# Arabidopsis thaliana GH3.15, Indole-3-acetic acid-amido synthetase GH3.15 [Q8GZ29]

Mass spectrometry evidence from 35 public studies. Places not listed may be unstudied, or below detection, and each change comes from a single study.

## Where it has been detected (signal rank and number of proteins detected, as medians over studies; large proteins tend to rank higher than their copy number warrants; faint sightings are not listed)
cell suspension culture [no. 560 of 4800 (1 study)]
seed [no. 950 of 4600 (2 studies, 790 to 1100)]
cultured cells [no. 1100 of 3500 (3 studies, 610 to 1700)]
dry seed [no. 1100 of 2800 (1 study)]
shoot [no. 1600 of 5200 (4 studies, 1300 to 2900)]
seedling (Arabidopsis thaliana with Actinacidiphila cocklensis) [no. 1100 of 2400 (1 study)]
seedling [no. 1600 of 4900 (13 studies, middle half 1000 to 1800)]
seedling (Arabidopsis thaliana with Actinacidiphila bryophytorum) [no. 1100 of 2400 (1 study)]
whole plant [no. 2000 of 4800 (4 studies, 1200 to 6700)]
leaf [no. 1800 of 3200 (2 studies, 1700 to 1900)]
root [no. 3400 of 5700 (4 studies, 2500 to 4700)]

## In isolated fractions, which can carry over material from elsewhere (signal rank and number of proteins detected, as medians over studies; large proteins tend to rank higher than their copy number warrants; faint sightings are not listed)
cell suspension culture, soluble fraction [no. 520 of 6000 (1 study)]
hypocotyl, cytosol [no. 630 of 2900 (1 study)]
seed, monosomes [no. 1000 of 6300 (1 study)]
seed, polysomes [no. 1500 of 5300 (1 study)]

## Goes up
leaves of mature rosette of Arabidopsis thaliana; ciaf1-1 mutant vs wild type Col-0: 1.8× (n=2)
seedlings of Arabidopsis thaliana Col-0; 150 mM NaCl for 2 days vs untreated, in Col-0: 2.1× (n=3)
12-day-old Arabidopsis thaliana seedlings; snap33-1 mutant vs wild type: 1.7× (n=3)
8-day-old dark-grown seedlings of Arabidopsis thaliana; lon1-1 mutant vs wild type Col-0: 1.6× (n=3)
whole Arabidopsis thaliana plants; var1-1 mutant vs wild type, under cold stress at 12 °C: 4× (n=3)
shoots of 14-day-old Arabidopsis thaliana seedlings grown on MS Gelzan plates; proUBQ10::sfGFP-MfnG (OMY-producing) vs wild type: 1.6× (n=3)
Arabidopsis thaliana plants; carbon starvation vs control with carbon, in atg5 knockout: 1.7× (n=4)
Arabidopsis thaliana plants; carbon starvation vs control with carbon, in atg7 knockout: 1.9× (n=4)
Arabidopsis thaliana plants; carbon starvation vs control with carbon, in atg8 nine-gene mutant: 1.8× (n=4)

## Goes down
seeds of Arabidopsis thaliana Col-0; 48 h vs 26 h after imbibition: 1.8× (n=3)